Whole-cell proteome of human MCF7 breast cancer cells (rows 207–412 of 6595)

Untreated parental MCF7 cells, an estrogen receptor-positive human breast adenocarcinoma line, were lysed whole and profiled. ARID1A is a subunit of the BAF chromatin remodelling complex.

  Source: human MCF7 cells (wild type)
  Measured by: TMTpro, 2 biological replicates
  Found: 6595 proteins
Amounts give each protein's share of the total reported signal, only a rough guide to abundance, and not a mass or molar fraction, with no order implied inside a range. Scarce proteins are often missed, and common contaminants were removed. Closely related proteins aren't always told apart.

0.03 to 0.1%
Gene name	Protein
ABAT	4-aminobutyrate aminotransferase, mitochondrial
ABCE1	ATP-binding cassette sub-family E member 1
ACACA	Acetyl-CoA carboxylase 1
ACADVL	Very long-chain specific acyl-CoA dehydrogenase, mitochondrial
ACIN1	Apoptotic chromatin condensation inducer in the nucleus
ADAR	Double-stranded RNA-specific adenosine deaminase
AFG3L2	Mitochondrial inner membrane m-AAA protease component AFG3L2
AIFM1	Apoptosis-inducing factor 1, mitochondrial
ALDH18A1	Delta-1-pyrroline-5-carboxylate synthase
ALDH4A1	Delta-1-pyrroline-5-carboxylate dehydrogenase, mitochondrial
AP1B1	AP-1 complex subunit beta-1
AP1G1	AP-1 complex subunit gamma-1
AP3B1	AP-3 complex subunit beta-1
API5	Apoptosis inhibitor 5
ARCN1	Coatomer subunit delta
ARPC2	Actin-related protein 2/3 complex subunit 2
ATL3	Atlastin-3
ATP1A1	Sodium/potassium-transporting ATPase subunit alpha-1
ATP5F1C	ATP synthase F(1) complex subunit gamma, mitochondrial
ATP5PD	ATP synthase peripheral stalk subunit d, mitochondrial
BLVRA	Biliverdin reductase A
BZW1	eIF5-mimic protein 2
C1QBP	Complement component 1 Q subcomponent-binding protein, mitochondrial
CAP1	Adenylyl cyclase-associated protein 1
CAPN1	Calpain-1 catalytic subunit
CAPZB	F-actin-capping protein subunit beta
CCAR2	Cell cycle and apoptosis regulator protein 2
CCT3	T-complex protein 1 subunit gamma
CCT6A	T-complex protein 1 subunit zeta
CCT8	T-complex protein 1 subunit theta
CDC42	Cell division control protein 42 homolog
CHD4	Chromodomain-helicase-DNA-binding protein 4
CMBL	Carboxymethylenebutenolidase homolog
CNDP2	Cytosolic non-specific dipeptidase
CNOT1	CCR4-NOT transcription complex subunit 1
COPB2	Coatomer subunit beta'
CRABP2	Cellular retinoic acid-binding protein 2
CS	Citrate synthase, mitochondrial
CSDE1	Cold shock domain-containing protein E1
CTPS2	CTP synthase 2
CTTN	Src substrate cortactin
DDX21	Nucleolar RNA helicase 2
DDX23	Probable ATP-dependent RNA helicase DDX23
DDX27	Probable ATP-dependent RNA helicase DDX27
DDX3X	ATP-dependent RNA helicase DDX3X
DDX46	Probable ATP-dependent RNA helicase DDX46
DDX5	Probable ATP-dependent RNA helicase DDX5
DIAPH1	Protein diaphanous homolog 1
DNMT1	DNA (cytosine-5)-methyltransferase 1
EEF1B2	Elongation factor 1-beta
EEF1D	Elongation factor 1-delta
EIF3A	Eukaryotic translation initiation factor 3 subunit A
EIF3B	Eukaryotic translation initiation factor 3 subunit B
EIF4G2	Eukaryotic translation initiation factor 4 gamma 2
EPS15	Epidermal growth factor receptor substrate 15
ETF1	Eukaryotic peptide chain release factor subunit 1
ETFB	Electron transfer flavoprotein subunit beta
FANCI	Fanconi anemia group I protein
FARSB	Phenylalanine--tRNA ligase beta subunit
FLII	Protein flightless-1 homolog
GARS1	Glycine--tRNA ligase
GEMIN5	Gem-associated protein 5
GFPT1	Glutamine--fructose-6-phosphate aminotransferase [isomerizing] 1
GGCT	Gamma-glutamylcyclotransferase
GMPS	GMP synthase [glutamine-hydrolyzing]
GOLGA3	Golgin subfamily A member 3
GOLGA4	Golgin subfamily A member 4
GTPBP4	GTP-binding protein 4
HDGF	Hepatoma-derived growth factor
HEATR1	HEAT repeat-containing protein 1
HNRNPF	Heterogeneous nuclear ribonucleoprotein F
HNRNPH1	Heterogeneous nuclear ribonucleoprotein H
HNRNPL	Heterogeneous nuclear ribonucleoprotein L
HSD17B10	3-hydroxyacyl-CoA dehydrogenase type-2
HSPE1	10 kDa heat shock protein, mitochondrial
HTT	Huntingtin
IARS1	Isoleucine--tRNA ligase, cytoplasmic
IDH1	Isocitrate dehydrogenase [NADP] cytoplasmic
IDH2	Isocitrate dehydrogenase [NADP], mitochondrial
IPO4	Importin-4
IPO5	Importin-5
LARS1	Leucine--tRNA ligase, cytoplasmic
LTA4H	Leukotriene A-4 hydrolase
MACROH2A1	Core histone macro-H2A.1
MARS1	Methionine--tRNA ligase, cytoplasmic
MATR3	Matrin-3
MCM5	DNA replication licensing factor MCM5
MCM6	DNA replication licensing factor MCM6
MCM7	DNA replication licensing factor MCM7
MDN1	Midasin
ME1	NADP-dependent malic enzyme
MOV10	Helicase MOV-10
MSH2	DNA mismatch repair protein Msh2
MTREX	Exosome RNA helicase MTR4
MYBBP1A	Myb-binding protein 1A
MYH14	Myosin-14
NAT10	RNA cytidine acetyltransferase
NCAPD2	Condensin complex subunit 1
NDUFS1	NADH-ubiquinone oxidoreductase 75 kDa subunit, mitochondrial
NIBAN1	Protein Niban 1
NONO	Non-POU domain-containing octamer-binding protein
NSF	Vesicle-fusing ATPase
NSUN2	RNA cytosine C(5)-methyltransferase NSUN2
NUP210	Nuclear pore membrane glycoprotein 210
PAICS	Bifunctional phosphoribosylaminoimidazole carboxylase/phosphoribosylaminoimidazole succinocarboxamide synthetase
PAPOLA	Poly(A) polymerase alpha
PCK2	Phosphoenolpyruvate carboxykinase [GTP], mitochondrial
PDCD11	Protein RRP5 homolog
PDIA3	Protein disulfide-isomerase A3
PDS5B	Sister chromatid cohesion protein PDS5 homolog B
PEBP1	Phosphatidylethanolamine-binding protein 1
PFKL	ATP-dependent 6-phosphofructokinase, liver type
PFKP	ATP-dependent 6-phosphofructokinase, platelet type
PGM1	Phosphoglucomutase-1
PHB2	Prohibitin-2
PITRM1	Presequence protease, mitochondrial
PPP2R1A	Serine/threonine-protein phosphatase 2A 65 kDa regulatory subunit A alpha isoform
PRDX3	Thioredoxin-dependent peroxide reductase, mitochondrial
PRPF6	Pre-mRNA-processing factor 6
PSMA1	Proteasome subunit alpha type-1
PSMA5	Proteasome subunit alpha type-5
PSMA6	Proteasome subunit alpha type-6
PSMA7	Proteasome subunit alpha type-7
PSMC2	26S proteasome regulatory subunit 7
PSMC5	26S proteasome regulatory subunit 8
PSMD1	26S proteasome non-ATPase regulatory subunit 1
PSMD11	26S proteasome non-ATPase regulatory subunit 11
PSMD13	26S proteasome non-ATPase regulatory subunit 13
PSMD2	26S proteasome non-ATPase regulatory subunit 2
PTBP1	Polypyrimidine tract-binding protein 1
PYGB	Glycogen phosphorylase, brain form
RAB10	Ras-related protein Rab-10
RAB7A	Ras-related protein Rab-7a
RACK1	Small ribosomal subunit protein RACK1
RAN	GTP-binding nuclear protein Ran
RANGAP1	Ran GTPase-activating protein 1
RARS1	Arginine--tRNA ligase, cytoplasmic
RCC2	Protein RCC2
RNF213	E3 ubiquitin-protein ligase RNF213
RO60	RNA-binding protein RO60
RPL13A	Large ribosomal subunit protein uL13
RPL17	Large ribosomal subunit protein uL22
RPL23A	Large ribosomal subunit protein uL23
RPL3	Large ribosomal subunit protein uL3
RPL7	Large ribosomal subunit protein uL30
RPL7A	Large ribosomal subunit protein eL8
RPLP2	Large ribosomal subunit protein P2
RPN2	Dolichyl-diphosphooligosaccharide--protein glycosyltransferase subunit 2
RPS10	Small ribosomal subunit protein eS10
RPS17	Small ribosomal subunit protein eS17
RPS19	Small ribosomal subunit protein eS19
RPS25	Small ribosomal subunit protein eS25
RPS3A	Small ribosomal subunit protein eS1
RPS6	Small ribosomal subunit protein eS6
RPS7	Small ribosomal subunit protein eS7
RRM1	Ribonucleoside-diphosphate reductase large subunit
RTCB	RNA-splicing ligase RtcB homolog
SARS1	Serine--tRNA ligase, cytoplasmic
SEC31A	Protein transport protein Sec31A
SELENBP1	Methanethiol oxidase
SEPTIN9	Septin-9
SERBP1	SERPINE1 mRNA-binding protein 1
SET	Protein SET
SFPQ	Splicing factor, proline- and glutamine-rich
SHMT1	Serine hydroxymethyltransferase, cytosolic
SHMT2	Serine hydroxymethyltransferase, mitochondrial
SLC25A3	Solute carrier family 25 member 3
SLC3A2	Amino acid transporter heavy chain SLC3A2
SMARCA5	SWI/SNF-related matrix-associated actin-dependent regulator of chromatin subfamily A member 5
SMCHD1	Structural maintenance of chromosomes flexible hinge domain-containing protein 1
SNCG	Gamma-synuclein
SND1	Staphylococcal nuclease domain-containing protein 1
SRP54	Signal recognition particle subunit SRP54
STMN1	Stathmin
SYMPK	Symplekin
TALDO1	Transaldolase
TARS1	Threonine--tRNA ligase 1, cytoplasmic
TCOF1	Treacle protein
TCP1	T-complex protein 1 subunit alpha
TFRC	Transferrin receptor protein 1
THOC2	THO complex subunit 2
TKFC	Triokinase/FMN cyclase
TLN1	Talin-1
TOP2A	DNA topoisomerase 2-alpha
TRAP1	Heat shock protein 75 kDa, mitochondrial
TRIP11	Thyroid receptor-interacting protein 11
TRRAP	Transformation/transcription domain-associated protein
TSFM	Elongation factor Ts, mitochondrial
TUBB	Tubulin beta chain
TUFM	Elongation factor Tu, mitochondrial
UBA2	SUMO-activating enzyme subunit 2
UBA6	Ubiquitin-like modifier-activating enzyme 6
UBR5	E3 ubiquitin-protein ligase UBR5
UFL1	E3 UFM1-protein ligase 1
UGDH	UDP-glucose 6-dehydrogenase
UGGT1	UDP-glucose:glycoprotein glucosyltransferase 1
UGP2	UTP--glucose-1-phosphate uridylyltransferase
UNC45A	Protein unc-45 homolog A
USP14	Ubiquitin carboxyl-terminal hydrolase 14
UTRN	Utrophin
VCL	Vinculin
VDAC1	Non-selective voltage-gated ion channel VDAC1
WARS1	Tryptophan--tRNA ligase, cytoplasmic
WDR1	WD repeat-containing protein 1
XRN2	5'-3' exoribonuclease 2
YWHAQ	14-3-3 protein theta